Title: rplL Large ribosomal subunit protein bL12, Akkermansia muciniphila

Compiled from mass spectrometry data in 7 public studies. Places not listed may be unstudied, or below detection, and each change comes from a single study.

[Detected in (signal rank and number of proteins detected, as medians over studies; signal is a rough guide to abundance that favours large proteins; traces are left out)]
- cultured cells — rank 150 of 1400 (5 studies, 4 to 410)
- feces (Mus musculus with Bacteroides caecimuris with Akkermansia muciniphila) — rank 900 of 3900 (1 study)

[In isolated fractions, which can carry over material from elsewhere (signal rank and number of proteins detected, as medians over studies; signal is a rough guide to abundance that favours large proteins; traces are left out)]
- cultured cells, EV-free supernatant — rank 31 of 1000 (1 study)
- cultured cells, extracellular vesicles — rank 200 of 1400 (2 studies, 59 to 350)

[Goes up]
- added Akkermansia muciniphila vs Bacteroides caecimuris alone, in control mice, in feces of gnotobiotic mice colonized with Bacteroides caecimuris: quantified only in wild type, +Akkermansia (n=6)
- added Akkermansia muciniphila vs Bacteroides caecimuris alone, in Hsp60-deleted mice, in feces of gnotobiotic mice colonized with Bacteroides caecimuris: quantified only in Hsp60 deletion, +Akkermansia (n=6)

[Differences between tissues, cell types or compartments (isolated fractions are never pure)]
- extracellular vesicles vs EV-free supernatant, in secreted fractions of Akkermansia muciniphila culture medium: 2.5× lower (n=3)